anne (Cation-transporting ATPase), Drosophila melanogaster [A8DZ26]

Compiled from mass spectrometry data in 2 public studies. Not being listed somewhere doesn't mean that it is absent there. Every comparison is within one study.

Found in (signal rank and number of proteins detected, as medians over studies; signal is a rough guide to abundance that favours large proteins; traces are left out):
- prepupa [rank 3600 of 6900 (1 study)]
- larva [rank 3400 of 5100 (2 studies, 3300 to 3500)]

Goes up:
- heterozygous tim14 mutation vs mtDNA mutator alone [whole third instar Drosophila melanogaster larvae]: 1.5× (n=4)